Title: Sodium:dicarboxylate symporter (ZMO0578), Zymomonas mobilis

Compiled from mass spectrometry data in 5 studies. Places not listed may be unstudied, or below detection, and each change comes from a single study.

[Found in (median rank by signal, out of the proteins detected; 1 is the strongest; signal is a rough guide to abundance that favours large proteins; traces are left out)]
- cultured cells  rank 980 of 1600 (5 studies, 940 to 1000)

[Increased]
- minimal vs rich medium, anaerobic, growth phase — Zymomonas mobilis ZM4 cells grown in minimal medium with glucose vs Zymomonas mobilis ZM4 cells grown in rich medium with glucose — 3.3x (n=3)
- minimal vs rich medium, anaerobic, stationary phase — Zymomonas mobilis ZM4 cells grown in minimal medium with glucose vs Zymomonas mobilis ZM4 cells grown in rich medium with glucose — 4.2x (n=3)
- 100% hydrolysate vs minimal medium — Zymomonas mobilis ZM4 cultures grown anaerobically — 1.7x (n=3)

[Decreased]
- 25% hydrolysate vs minimal medium — Zymomonas mobilis ZM4 cultures grown anaerobically — 2x (n=3)
- 0.15 M isobutanol vs untreated minimal medium — Zymomonas mobilis ZM4 cultures grown anaerobically — 2.1x (n=4)